FAM136A-like protein (DUF842) (At1g05730) in Arabidopsis thaliana

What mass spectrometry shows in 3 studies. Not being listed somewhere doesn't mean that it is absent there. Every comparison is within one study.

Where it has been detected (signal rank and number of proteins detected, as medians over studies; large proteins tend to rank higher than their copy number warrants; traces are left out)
- mature pollen  no. 1300 of 3700 (1 study)

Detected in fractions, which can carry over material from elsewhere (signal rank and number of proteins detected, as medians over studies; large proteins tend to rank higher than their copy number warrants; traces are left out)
- cell suspension culture, soluble fraction  no. 180 of 6000 (1 study)

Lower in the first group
- Arabidopsis thaliana plants; carbon starvation vs control with carbon, in atg5 knockout: 1.6× (n=4)